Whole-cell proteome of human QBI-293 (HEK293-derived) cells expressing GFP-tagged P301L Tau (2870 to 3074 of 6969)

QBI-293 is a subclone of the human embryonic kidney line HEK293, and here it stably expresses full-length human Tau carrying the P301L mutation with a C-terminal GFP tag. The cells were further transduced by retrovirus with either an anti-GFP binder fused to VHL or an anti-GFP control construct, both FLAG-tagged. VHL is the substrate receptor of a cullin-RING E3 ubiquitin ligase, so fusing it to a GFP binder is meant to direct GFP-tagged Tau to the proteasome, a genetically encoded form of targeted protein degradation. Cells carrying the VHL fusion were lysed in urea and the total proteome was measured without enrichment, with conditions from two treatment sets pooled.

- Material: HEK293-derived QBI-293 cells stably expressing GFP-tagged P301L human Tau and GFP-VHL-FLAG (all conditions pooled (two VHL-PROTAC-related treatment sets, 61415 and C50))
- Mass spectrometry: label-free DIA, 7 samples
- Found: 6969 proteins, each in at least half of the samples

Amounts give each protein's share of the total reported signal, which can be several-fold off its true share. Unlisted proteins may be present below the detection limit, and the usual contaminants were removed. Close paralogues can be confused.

| rank | gene name | protein name | amount (ppm) |
| --- | --- | --- | --- |
| 2870 | NRAS | GTPase NRas | 38 |
| 2871 | CKS2 | Cyclin-dependent kinases regulatory subunit 2 | 38 |
| 2872 | ASPSCR1 | Tether containing UBX domain for GLUT4 | 38 |
| 2873 | HDHD3 | Haloacid dehalogenase-like hydrolase domain-containing protein 3 | 38 |
| 2874 | NUBP1 | Cytosolic Fe-S cluster assembly factor NUBP1 | 38 |
| 2875 | MRPL14 | Large ribosomal subunit protein uL14m | 38 |
| 2876 | PNKP | Bifunctional polynucleotide phosphatase/kinase | 38 |
| 2877 | RBM12B | RNA-binding protein 12B | 38 |
| 2878 | SNTB1 | Beta-1-syntrophin | 38 |
| 2879 | TCEAL4 | Transcription elongation factor A protein-like 4 | 38 |
| 2880 | DNAAF10 | Dynein axonemal assembly factor 10 | 38 |
| 2881 | DPP9 | Dipeptidyl peptidase 9 | 38 |
| 2882 | PPWD1 | Peptidylprolyl isomerase domain and WD repeat-containing protein 1 | 38 |
| 2883 | MRPS11 | Small ribosomal subunit protein uS11m | 38 |
| 2884 | MEAF6 | Chromatin modification-related protein MEAF6 | 38 |
| 2885 | COA4 | Cytochrome c oxidase assembly factor 4 homolog, mitochondrial | 37 |
| 2886 | PARD3 | Partitioning defective 3 homolog | 37 |
| 2887 | MEMO1 | Protein MEMO1 | 37 |
| 2888 | SHPK | Sedoheptulokinase | 37 |
| 2889 | CRIPT | Cysteine-rich PDZ-binding protein | 37 |
| 2890 | SPART | Spartin | 37 |
| 2891 | PVR | Poliovirus receptor | 37 |
| 2892 | SLX9 | Ribosome biogenesis protein SLX9 homolog | 37 |
| 2893 | CCNK | Cyclin-K | 37 |
| 2894 | UBE2G2 | Ubiquitin-conjugating enzyme E2 G2 | 37 |
| 2895 | PTPN23 | Tyrosine-protein phosphatase non-receptor type 23 | 37 |
| 2896 | CHAF1A | Chromatin assembly factor 1 subunit A | 37 |
| 2897 | CC2D1A | Coiled-coil and C2 domain-containing protein 1A | 37 |
| 2898 | TMEM161A | Transmembrane protein 161A | 37 |
| 2899 | MMS19 | MMS19 nucleotide excision repair protein homolog | 37 |
| 2900 | UBFD1 | Ubiquitin domain-containing protein UBFD1 | 37 |
| 2901 | MPP1 | 55 kDa erythrocyte membrane protein | 37 |
| 2902 | NIBAN2 | Protein Niban 2 | 37 |
| 2903 | POLR1H | DNA-directed RNA polymerase I subunit RPA12 | 37 |
| 2904 | GNG5 | Guanine nucleotide-binding protein G(I)/G(S)/G(O) subunit gamma-5 | 37 |
| 2905 | TMEM70 | Transmembrane protein 70, mitochondrial | 37 |
| 2906 | SUPV3L1 | ATP-dependent RNA helicase SUPV3L1, mitochondrial | 37 |
| 2907 | MRPS25 | Small ribosomal subunit protein mS25 | 37 |
| 2908 | MED29 | Mediator of RNA polymerase II transcription subunit 29 | 37 |
| 2909 | PKP2 | Plakophilin-2 | 37 |
| 2910 | OSBPL8 | Oxysterol-binding protein-related protein 8 | 37 |
| 2911 | PTGFRN | Prostaglandin F2 receptor negative regulator | 37 |
| 2912 | TP53RK | EKC/KEOPS complex subunit TP53RK | 37 |
| 2913 | PCYT2 | Ethanolamine-phosphate cytidylyltransferase | 37 |
| 2914 | UNC119B | Protein unc-119 homolog B | 37 |
| 2915 | SPC25 | Kinetochore protein Spc25 | 37 |
| 2916 | FSD1 | Fibronectin type III and SPRY domain-containing protein 1 | 37 |
| 2917 | TRIM26 | Tripartite motif-containing protein 26 | 37 |
| 2918 | UTP6 | U3 small nucleolar RNA-associated protein 6 homolog | 37 |
| 2919 | C11orf68 | UPF0696 protein C11orf68 | 37 |
| 2920 | ALG12 | Dol-P-Man:Man(7)GlcNAc(2)-PP-Dol alpha-1,6-mannosyltransferase | 37 |
| 2921 | TMX3 | Protein disulfide-isomerase TMX3 | 37 |
| 2922 | SUDS3 | Sin3 histone deacetylase corepressor complex component SDS3 | 37 |
| 2923 | OSBPL9 | Oxysterol-binding protein-related protein 9 | 37 |
| 2924 | MAPRE2 | Microtubule-associated protein RP/EB family member 2 | 37 |
| 2925 | MRPL27 | Large ribosomal subunit protein bL27m | 37 |
| 2926 | GNG10 | Guanine nucleotide-binding protein G(I)/G(S)/G(O) subunit gamma-10 | 37 |
| 2927 | RHOB | Rho-related GTP-binding protein RhoB | 37 |
| 2928 | SMAD4 | Mothers against decapentaplegic homolog 4 | 37 |
| 2929 | NEMF | Ribosome quality control complex subunit NEMF | 37 |
| 2930 | PTP4A1 | Protein tyrosine phosphatase type IVA 1 | 37 |
| 2931 | BABAM1 | BRISC and BRCA1-A complex member 1 | 37 |
| 2932 | PI4KA | Phosphatidylinositol 4-kinase alpha | 37 |
| 2933 | UAP1L1 | UDP-N-acetylhexosamine pyrophosphorylase-like protein 1 | 37 |
| 2934 | SRGAP2 | SLIT-ROBO Rho GTPase-activating protein 2 | 37 |
| 2935 | BIRC6 | Dual E2 ubiquitin-conjugating enzyme/E3 ubiquitin-protein ligase BIRC6 | 37 |
| 2936 | POP7 | Ribonuclease P protein subunit p20 | 37 |
| 2937 | NOP53 | Ribosome biogenesis protein NOP53 | 36 |
| 2938 | PPP2R5E | Serine/threonine-protein phosphatase 2A 56 kDa regulatory subunit epsilon isoform | 36 |
| 2939 | GOLGA2 | Golgin subfamily A member 2 | 36 |
| 2940 | LMAN2L | VIP36-like protein | 36 |
| 2941 | BCAT2 | Branched-chain-amino-acid aminotransferase, mitochondrial | 36 |
| 2942 | GRWD1 | Glutamate-rich WD repeat-containing protein 1 | 36 |
| 2943 | RBBP5 | Retinoblastoma-binding protein 5 | 36 |
| 2944 | ORC2 | Origin recognition complex subunit 2 | 36 |
| 2945 | CHCHD1 | Small ribosomal subunit protein mS37 | 36 |
| 2946 | OTUD7B | OTU domain-containing protein 7B | 36 |
| 2947 | SETD2 | Histone-lysine N-methyltransferase SETD2 | 36 |
| 2948 | RHEB | GTP-binding protein Rheb | 36 |
| 2949 | HMG20A | High mobility group protein 20A | 36 |
| 2950 | SMN1 | Survival motor neuron protein | 36 |
| 2951 | GPN3 | GPN-loop GTPase 3 | 36 |
| 2952 | RABIF | Guanine nucleotide exchange factor MSS4 | 36 |
| 2953 | SURF1 | Surfeit locus protein 1 | 36 |
| 2954 | PPIL4 | Peptidyl-prolyl cis-trans isomerase-like 4 | 36 |
| 2955 | PLD3 | 5'-3' exonuclease PLD3 | 36 |
| 2956 | SURF2 | Surfeit locus protein 2 | 36 |
| 2957 | ASF1B | Histone chaperone ASF1B | 36 |
| 2958 | NDUFA11 | NADH dehydrogenase [ubiquinone] 1 alpha subcomplex subunit 11 | 36 |
| 2959 | MRFAP1 | MORF4 family-associated protein 1 | 36 |
| 2960 | PLSCR1 | Phospholipid scramblase 1 | 36 |
| 2961 | COX7C | Cytochrome c oxidase subunit 7C, mitochondrial | 36 |
| 2962 | ABCB6 | ATP-binding cassette sub-family B member 6 | 36 |
| 2963 | GMNN | Geminin | 36 |
| 2964 | YTHDC2 | 3'-5' RNA helicase YTHDC2 | 36 |
| 2965 | DHRS7B | Dehydrogenase/reductase SDR family member 7B | 36 |
| 2966 | C5orf22 | UPF0489 protein C5orf22 | 36 |
| 2967 | NDC80 | Kinetochore protein NDC80 homolog | 36 |
| 2968 | ARRB2 | Beta-arrestin-2 | 36 |
| 2969 | ALKBH5 | RNA demethylase ALKBH5 | 36 |
| 2970 | PALM2AKAP2 | PALM2-AKAP2 fusion protein | 36 |
| 2971 | ACOT2 | Acyl-coenzyme A thioesterase 2, mitochondrial | 36 |
| 2972 | UBLCP1 | Ubiquitin-like domain-containing CTD phosphatase 1 | 36 |
| 2973 | MBTPS2 | Membrane-bound transcription factor site-2 protease | 36 |
| 2974 | MRPS18A | Large ribosomal subunit protein mL66 | 36 |
| 2975 | AS3MT | Arsenite methyltransferase | 36 |
| 2976 | NOM1 | Nucleolar MIF4G domain-containing protein 1 | 36 |
| 2977 | TBL2 | Transducin beta-like protein 2 | 36 |
| 2978 | ANAPC2 | Anaphase-promoting complex subunit 2 | 36 |
| 2979 | ARL1 | ADP-ribosylation factor-like protein 1 | 36 |
| 2980 | SDSL | Serine dehydratase-like | 36 |
| 2981 | MYOF | Myoferlin | 36 |
| 2982 | KIAA2013 | Uncharacterized protein KIAA2013 | 36 |
| 2983 | COX20 | Cytochrome c oxidase assembly protein COX20, mitochondrial | 36 |
| 2984 | AURKB | Aurora kinase B | 36 |
| 2985 | OSBPL11 | Oxysterol-binding protein-related protein 11 | 36 |
| 2986 | GALM | Galactose mutarotase | 36 |
| 2987 | TGS1 | Trimethylguanosine synthase | 36 |
| 2988 | CHMP4A | Charged multivesicular body protein 4a | 36 |
| 2989 | RPS19BP1 | Active regulator of SIRT1 | 36 |
| 2990 | USP15 | Ubiquitin carboxyl-terminal hydrolase 15 | 36 |
| 2991 | HAX1 | HCLS1-associated protein X-1 | 36 |
| 2992 | ICMT | Protein-S-isoprenylcysteine O-methyltransferase | 36 |
| 2993 | EXOSC8 | Exosome complex component RRP43 | 36 |
| 2994 | TM9SF4 | Transmembrane 9 superfamily member 4 | 35 |
| 2995 | TMEM97 | Sigma intracellular receptor 2 | 35 |
| 2996 | NCBP3 | Nuclear cap-binding protein subunit 3 | 35 |
| 2997 | HK2 | Hexokinase-2 | 35 |
| 2998 | TRIM33 | E3 ubiquitin-protein ligase TRIM33 | 35 |
| 2999 | RSRC2 | Arginine/serine-rich coiled-coil protein 2 | 35 |
| 3000 | ABHD12 | Lysophosphatidylserine lipase ABHD12 | 35 |
| 3001 | NUP58 | Nucleoporin p58/p45 | 35 |
| 3002 | DNAJB4 | DnaJ homolog subfamily B member 4 | 35 |
| 3003 | GTPBP1 | GTP-binding protein 1 | 35 |
| 3004 | GOSR1 | Golgi SNAP receptor complex member 1 | 35 |
| 3005 | MAPKAPK3 | MAP kinase-activated protein kinase 3 | 35 |
| 3006 | POLR2G | DNA-directed RNA polymerase II subunit RPB7 | 35 |
| 3007 | VMA12 | Vacuolar ATPase assembly protein VMA12 | 35 |
| 3008 | IRF2BP1 | Interferon regulatory factor 2-binding protein 1 | 35 |
| 3009 | SYMPK | Symplekin | 35 |
| 3010 | GOLM1 | Golgi membrane protein 1 | 35 |
| 3011 | RIOK2 | Serine/threonine-protein kinase RIO2 | 35 |
| 3012 | AAR2 | Protein AAR2 homolog | 35 |
| 3013 | SNX4 | Sorting nexin-4 | 35 |
| 3014 | WASHC4 | WASH complex subunit 4 | 35 |
| 3015 | VPS36 | Vacuolar protein-sorting-associated protein 36 | 35 |
| 3016 | ACSL1 | Long-chain-fatty-acid--CoA ligase 1 | 35 |
| 3017 | WAC | WW domain-containing adapter protein with coiled-coil | 35 |
| 3018 | IGF2 | Insulin-like growth factor 2 | 35 |
| 3019 | HLTF | Helicase-like transcription factor | 35 |
| 3020 | SCPEP1 | Retinoid-inducible serine carboxypeptidase | 35 |
| 3021 | ETHE1 | Persulfide dioxygenase ETHE1, mitochondrial | 35 |
| 3022 | TPMT | Thiopurine S-methyltransferase | 35 |
| 3023 | CLASP2 | CLIP-associating protein 2 | 35 |
| 3024 | MAN2B1 | Lysosomal alpha-mannosidase | 35 |
| 3025 | LIN28B | Protein lin-28 homolog B | 35 |
| 3026 | ARL6IP5 | PRA1 family protein 3 | 35 |
| 3027 | ZNF787 | Zinc finger protein 787 | 35 |
| 3028 | NUDT16 | U8 snoRNA-decapping enzyme | 35 |
| 3029 | POLR1B | DNA-directed RNA polymerase I subunit RPA2 | 35 |
| 3030 | SLC25A22 | Mitochondrial glutamate carrier 1 | 35 |
| 3031 | SPDL1 | Protein Spindly | 35 |
| 3032 | NFS1 | Cysteine desulfurase | 35 |
| 3033 | POLR3A | DNA-directed RNA polymerase III subunit RPC1 | 35 |
| 3034 | LSM14B | Protein LSM14 homolog B | 35 |
| 3035 | OXSR1 | Serine/threonine-protein kinase OSR1 | 35 |
| 3036 | PAM | Peptidyl-glycine alpha-amidating monooxygenase | 35 |
| 3037 | HECTD3 | E3 ubiquitin-protein ligase HECTD3 | 35 |
| 3038 | PTPN13 | Tyrosine-protein phosphatase non-receptor type 13 | 35 |
| 3039 | CBS | Cystathionine beta-synthase | 35 |
| 3040 | NPC1 | NPC intracellular cholesterol transporter 1 | 35 |
| 3041 | TBC1D4 | TBC1 domain family member 4 | 35 |
| 3042 | GSTK1 | Glutathione S-transferase kappa 1 | 35 |
| 3043 | ITGAV | Integrin alpha-V | 35 |
| 3044 | CKS1B | Cyclin-dependent kinases regulatory subunit 1 | 35 |
| 3045 | RSL24D1 | Probable ribosome biogenesis protein RLP24 | 35 |
| 3046 | AARS2 | Alanine--tRNA ligase, mitochondrial | 35 |
| 3047 | CCDC22 | Coiled-coil domain-containing protein 22 | 35 |
| 3048 | EI24 | Etoposide-induced protein 2.4 homolog | 35 |
| 3049 | PEA15 | Astrocytic phosphoprotein PEA-15 | 35 |
| 3050 | ZW10 | Centromere/kinetochore protein zw10 homolog | 35 |
| 3051 | ASCC3 | Activating signal cointegrator 1 complex subunit 3 | 35 |
| 3052 | EFHD1 | EF-hand domain-containing protein D1 | 35 |
| 3053 | VPS28 | Vacuolar protein sorting-associated protein 28 homolog | 35 |
| 3054 | AKT2 | RAC-beta serine/threonine-protein kinase | 35 |
| 3055 | HAUS4 | HAUS augmin-like complex subunit 4 | 35 |
| 3056 | PRKRA | Interferon-inducible double-stranded RNA-dependent protein kinase activator A | 35 |
| 3057 | CASK | Peripheral plasma membrane protein CASK | 35 |
| 3058 | GNG12 | Guanine nucleotide-binding protein G(I)/G(S)/G(O) subunit gamma-12 | 35 |
| 3059 | CEP43 | Centrosomal protein 43 | 35 |
| 3060 | SLC38A2 | Sodium-coupled neutral amino acid symporter 2 | 35 |
| 3061 | CLASP1 | CLIP-associating protein 1 | 35 |
| 3062 | SLC39A10 | Zinc transporter ZIP10 | 35 |
| 3063 | PYM1 | Partner of Y14 and mago | 35 |
| 3064 | SNRPC | U1 small nuclear ribonucleoprotein C | 35 |
| 3065 | LXN | Latexin | 35 |
| 3066 | PLEKHA7 | Pleckstrin homology domain-containing family A member 7 | 35 |
| 3067 | ELP2 | Elongator complex protein 2 | 34 |
| 3068 | AACS | Acetoacetyl-CoA synthetase | 34 |
| 3069 | DNAJB11 | DnaJ homolog subfamily B member 11 | 34 |
| 3070 | ABI2 | Abl interactor 2 | 34 |
| 3071 | ARRB1 | Beta-arrestin-1 | 34 |
| 3072 | ESYT2 | Extended synaptotagmin-2 | 34 |
| 3073 | MMUT | Methylmalonyl-CoA mutase, mitochondrial | 34 |
| 3074 | SOAT1 | Sterol O-acyltransferase 1 | 34 |